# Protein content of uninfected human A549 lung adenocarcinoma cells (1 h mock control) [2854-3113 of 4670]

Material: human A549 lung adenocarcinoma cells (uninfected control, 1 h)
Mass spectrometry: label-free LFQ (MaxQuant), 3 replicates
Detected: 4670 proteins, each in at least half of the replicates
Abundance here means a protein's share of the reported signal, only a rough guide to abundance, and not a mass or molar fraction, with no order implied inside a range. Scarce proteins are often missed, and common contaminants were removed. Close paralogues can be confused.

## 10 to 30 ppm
AAMP Angio-associated migratory cell protein
ADGRG4 Adhesion G-protein coupled receptor G4
AGPAT5 1-acyl-sn-glycerol-3-phosphate acyltransferase epsilon
AKAP8L A-kinase anchor protein 8-like
AKT1S1 Proline-rich AKT1 substrate 1
ALG5 Dolichyl-phosphate beta-glucosyltransferase
ALG8 Dolichyl pyrophosphate Glc1Man9GlcNAc2 alpha-1,3-glucosyltransferase
AMPD2 AMP deaminase 2
ANAPC1 Anaphase-promoting complex subunit 1
ANAPC5 Anaphase-promoting complex subunit 5
ANKRD28 Serine/threonine-protein phosphatase 6 regulatory ankyrin repeat subunit A
ANLN Anillin
AP1G2 AP-1 complex subunit gamma-like 2
APOO MICOS complex subunit MIC26
ARAF Serine/threonine-protein kinase A-Raf
ARID1A AT-rich interactive domain-containing protein 1A
ARMC1 Armadillo repeat-containing protein 1
ASB9 Ankyrin repeat and SOCS box protein 9
ASH2L Set1/Ash2 histone methyltransferase complex subunit ASH2
ASPSCR1 Tether containing UBX domain for GLUT4
ATAD2 ATPase family AAA domain-containing protein 2
ATP6AP2 Renin receptor
ATP6V0D1 V-type proton ATPase subunit d 1
B4GALT4 Beta-1,4-galactosyltransferase 4
BCKDK Branched-chain alpha-ketoacid dehydrogenase kinase
BID BH3-interacting domain death agonist
BIN1 Myc box-dependent-interacting protein 1
BPHL Serine hydrolase BPHL
BRD4 Bromodomain-containing protein 4
BUD23 18S rRNA (guanine-N(7))-methyltransferase
C11orf68 UPF0696 protein C11orf68
CARMIL1 F-actin-uncapping protein LRRC16A
CASP3 Caspase-3
CASTOR2 Cytosolic arginine sensor for mTORC1 subunit 2
CCDC25 Coiled-coil domain-containing protein 25
CCDC93 Coiled-coil domain-containing protein 93
CCNK Cyclin-K
CD46 Membrane cofactor protein
CD55 Complement decay-accelerating factor
CDC42EP4 Cdc42 effector protein 4
CDH2 Cadherin-2
CDK5RAP3 CDK5 regulatory subunit-associated protein 3
CDK6 Cyclin-dependent kinase 6
CDK7 Cyclin-dependent kinase 7
CDK9 Cyclin-dependent kinase 9
CHD1 Chromodomain-helicase-DNA-binding protein 1
CHD3 Chromodomain-helicase-DNA-binding protein 3
CLASP2 CLIP-associating protein 2
CLCC1 Chloride channel CLIC-like protein 1
CLGN Calmegin
CLMN Calmin
CLPTM1L Lipid scramblase CLPTM1L
CNOT3 CCR4-NOT transcription complex subunit 3
CNOT7 CCR4-NOT transcription complex subunit 7
COIL Coilin
COMMD9 COMM domain-containing protein 9
COQ9 Ubiquinone biosynthesis protein COQ9, mitochondrial
CRIP2 Cysteine-rich protein 2
CRTAP Cartilage-associated protein
CUL5 Cullin-5
CUTA Protein CutA
CUTC Copper homeostasis protein cutC homolog
CYBA Cytochrome b-245 light chain
DCAF1 DDB1- and CUL4-associated factor 1
DCXR L-xylulose reductase
DDAH2 Putative hydrolase DDAH2
DDX51 ATP-dependent RNA helicase DDX51
DECR2 Peroxisomal 2,4-dienoyl-CoA reductase [(3E)-enoyl-CoA-producing]
DHODH Dihydroorotate dehydrogenase (quinone), mitochondrial
DHRS3 Short-chain dehydrogenase/reductase 3
DNAJC1 DnaJ homolog subfamily C member 1
DPF2 Zinc finger protein ubi-d4
DPY19L1 Protein C-mannosyl-transferase DPY19L1
DUSP12 Dual specificity protein phosphatase 12
DYNC2H1 Cytoplasmic dynein 2 heavy chain 1
EED Polycomb protein EED
EIF2D Eukaryotic translation initiation factor 2D
EIF4G3 Eukaryotic translation initiation factor 4 gamma 3
EMC2 ER membrane protein complex subunit 2
EMC8 ER membrane protein complex subunit 8
EPDR1 Mammalian ependymin-related protein 1
EPHB2 Ephrin type-B receptor 2
ERI1 3'-5' exoribonuclease 1
EXOC6 Exocyst complex component 6
EXOSC1 Exosome complex component CSL4
F11R Junctional adhesion molecule A
FANCD2 Fanconi anemia group D2 protein
FKBP11 Peptidyl-prolyl cis-trans isomerase FKBP11
FNDC3B Fibronectin type III domain-containing protein 3B
FXN Frataxin, mitochondrial
G6PC3 Glucose-6-phosphatase 3
GALK2 N-acetylgalactosamine kinase
GCA Grancalcin
GINS4 DNA replication complex GINS protein SLD5
GNL1 Guanine nucleotide-binding protein-like 1
GOLGA2 Golgin subfamily A member 2
GOLGA7 Golgin subfamily A member 7
GPN1 GPN-loop GTPase 1
HAUS6 HAUS augmin-like complex subunit 6
INPP4B Inositol polyphosphate 4-phosphatase type II
INTS14 Integrator complex subunit 14
IRF3 Interferon regulatory factor 3
ITCH E3 ubiquitin-protein ligase Itchy homolog
KGD4 Alpha-ketoglutarate dehydrogenase component 4
KPNA1 Importin subunit alpha-5
KYAT3 Kynurenine--oxoglutarate transaminase 3
L3HYPDH Trans-3-hydroxy-L-proline dehydratase
LAMC1 Laminin subunit gamma-1
LAMTOR3 Ragulator complex protein LAMTOR3
LANCL2 LanC-like protein 2
LSM12 Protein LSM12
LSM4 U6 snRNA-associated Sm-like protein LSm4
LTN1 E3 ubiquitin-protein ligase listerin
LUC7L Putative RNA-binding protein Luc7-like 1
LYPLA2 Acyl-protein thioesterase 2
MAIP1 m-AAA protease-interacting protein 1, mitochondrial
MAN2A1 Alpha-mannosidase 2
MAP1S Microtubule-associated protein 1S
MAP2K3 Dual specificity mitogen-activated protein kinase kinase 3
MAP2K6 Dual specificity mitogen-activated protein kinase kinase 6
MARCHF5 E3 ubiquitin-protein ligase MARCHF5
MARCKSL1 MARCKS-related protein
METTL1 tRNA (guanine-N(7)-)-methyltransferase
MINPP1 Multiple inositol polyphosphate phosphatase 1
MLF2 Myeloid leukemia factor 2
MRM1 rRNA methyltransferase 1, mitochondrial
MRPL20 Large ribosomal subunit protein bL20m
MRPL21 Large ribosomal subunit protein bL21m
MRPL22 Large ribosomal subunit protein uL22m
MRPL27 Large ribosomal subunit protein bL27m
MRPL41 Large ribosomal subunit protein mL41
MRPL50 Large ribosomal subunit protein mL50
MRPL57 Large ribosomal subunit protein mL63
MRPS12 Small ribosomal subunit protein uS12m
MRPS14 Small ribosomal subunit protein uS14m
MRPS16 Small ribosomal subunit protein bS16m
MT-ND1 NADH-ubiquinone oxidoreductase chain 1
MTCH1 Mitochondrial carrier homolog 1
MYLK Myosin light chain kinase, smooth muscle
MYO5C Unconventional myosin-Vc
NCBP3 Nuclear cap-binding protein subunit 3
NDC1 Nucleoporin NDC1
NDUFB10 NADH dehydrogenase [ubiquinone] 1 beta subcomplex subunit 10
NDUFB11 NADH dehydrogenase [ubiquinone] 1 beta subcomplex subunit 11, mitochondrial
NELFB Negative elongation factor B
NF1 Neurofibromin
NOP53 Ribosome biogenesis protein NOP53
NPEPL1 Probable aminopeptidase NPEPL1
NT5C 5'(3')-deoxyribonucleotidase, cytosolic type
NT5C3A Cytosolic 5'-nucleotidase 3A
NUBP1 Cytosolic Fe-S cluster assembly factor NUBP1
OGFOD1 Prolyl 3-hydroxylase OGFOD1
ORC5 Origin recognition complex subunit 5
PCCB Propionyl-CoA carboxylase beta chain, mitochondrial
PDCD4 Programmed cell death protein 4
PDE4D 3',5'-cyclic-AMP phosphodiesterase 4D
PDIA5 Protein disulfide-isomerase A5
PELO Protein pelota homolog
PFDN1 Prefoldin subunit 1
PI4K2A Phosphatidylinositol 4-kinase type 2-alpha
PIH1D1 PIH1 domain-containing protein 1
PIK3R4 Phosphoinositide 3-kinase regulatory subunit 4
PKN1 Serine/threonine-protein kinase N1
POLE3 DNA polymerase epsilon subunit 3
POLR2E DNA-directed RNA polymerases I, II, and III subunit RPABC1
POLR2I DNA-directed RNA polymerase II subunit RPB9
PPAN Suppressor of SWI4 1 homolog
PPIG Peptidyl-prolyl cis-trans isomerase G
PPIL3 Peptidyl-prolyl cis-trans isomerase-like 3
PPP1R10 Serine/threonine-protein phosphatase 1 regulatory subunit 10
PPP1R9B Neurabin-2
PPP2R5C Serine/threonine-protein phosphatase 2A 56 kDa regulatory subunit gamma isoform
PPP3R1 Calcineurin subunit B type 1
PSMB8 Proteasome subunit beta type-8
PSME3IP1 PSME3-interacting protein
PTDSS1 Phosphatidylserine synthase 1
PTGR2 Prostaglandin reductase 2
PTPN6 Tyrosine-protein phosphatase non-receptor type 6
PURA Transcriptional activator protein Pur-alpha
PYM1 Partner of Y14 and mago
QRICH1 Transcriptional regulator QRICH1
RAB9A Ras-related protein Rab-9A
RAP2B/RAP2A Ras-related protein Rap-2b
RDH14 Retinol dehydrogenase 14
RETREG3 Reticulophagy regulator 3
REXO2 Oligoribonuclease, mitochondrial
RHBDF2 Inactive rhomboid protein 2
RHOF Rho-related GTP-binding protein RhoF
RNASEH2B Ribonuclease H2 subunit B
ROCK1 Rho-associated protein kinase 1
RPIA Ribose-5-phosphate isomerase
RPP40 Ribonuclease P protein subunit p40
RPS6KA1 Ribosomal protein S6 kinase alpha-1
RRAGA/RRAGB Ras-related GTP-binding protein A
RRM2B Ribonucleoside-diphosphate reductase subunit M2 B
RTF2 Replication termination factor 2
RTRAF RNA transcription, translation and transport factor protein
SCAF4 SR-related and CTD-associated factor 4
SEC22B Vesicle-trafficking protein SEC22b
SEC61B Protein transport protein Sec61 subunit beta
SENP3 Sentrin-specific protease 3
SENP8 Sentrin-specific protease 8
SERPINE1 Plasminogen activator inhibitor 1
SF3B5 Splicing factor 3B subunit 5
SH2D4A SH2 domain-containing protein 4A
SH3BP4 SH3 domain-binding protein 4
SH3GLB1 Endophilin-B1
SH3PXD2B SH3 and PX domain-containing protein 2B
SHC1 SHC-transforming protein 1
SLC16A3 Monocarboxylate transporter 4
SLC2A3/SLC2A14 Solute carrier family 2, facilitated glucose transporter member 3
SLC30A1 Proton-coupled zinc antiporter SLC30A1
SMAD4 Mothers against decapentaplegic homolog 4
SMARCB1 SWI/SNF-related matrix-associated actin-dependent regulator of chromatin subfamily B member 1
SMC6 Structural maintenance of chromosomes protein 6
SMYD5 Protein-lysine N-trimethyltransferase SMYD5
SNRPF Small nuclear ribonucleoprotein F
SPAG7 Sperm-associated antigen 7
SPG21 Maspardin
SPNS1 Protein spinster homolog 1
SPRYD4 SPRY domain-containing protein 4
STAMBPL1 AMSH-like protease
STUB1 E3 ubiquitin-protein ligase CHIP
STX5 Syntaxin-5
SUN2 SUN domain-containing protein 2
SURF6 Surfeit locus protein 6
SYAP1 Synapse-associated protein 1
TAP1 Antigen peptide transporter 1
TARS2 Threonine--tRNA ligase, mitochondrial
TBC1D2 TBC1 domain family member 2A
TBC1D23 TBC1 domain family member 23
TERF2IP Telomeric repeat-binding factor 2-interacting protein 1
TIA1 Cytotoxic granule associated RNA binding protein TIA1
TIMMDC1 Complex I assembly factor TIMMDC1, mitochondrial
TMA16 Translation machinery-associated protein 16
TMED1 Transmembrane emp24 domain-containing protein 1
TMEM11 Transmembrane protein 11, mitochondrial
TMEM165 Putative divalent cation/proton antiporter TMEM165
TMEM167A Protein kish-A
TMEM87B Transmembrane protein 87B
TOR1A Torsin-1A
TRAF2 TNF receptor-associated factor 2
TUBGCP3 Gamma-tubulin complex component 3
TXNRD2 Thioredoxin reductase 2, mitochondrial
UBE2A Ubiquitin-conjugating enzyme E2 A
UBE2V1 Ubiquitin-conjugating enzyme E2 variant 1
UBE3A Ubiquitin-protein ligase E3A
UEVLD Ubiquitin-conjugating enzyme E2 variant 3
UQCR10 Cytochrome b-c1 complex subunit 9
USP11 Ubiquitin carboxyl-terminal hydrolase 11
VIRMA Protein virilizer homolog
VPS51 Vacuolar protein sorting-associated protein 51 homolog
VWA8 von Willebrand factor A domain-containing protein 8
WASHC3 WASH complex subunit 3
WDR26 WD repeat-containing protein 26
WIZ Protein Wiz
XAB2 Pre-mRNA-splicing factor SYF1
ZC3HAV1L Zinc finger CCCH-type antiviral protein 1-like
ZNF185 Zinc finger protein 185
ZNF598 E3 ubiquitin-protein ligase ZNF598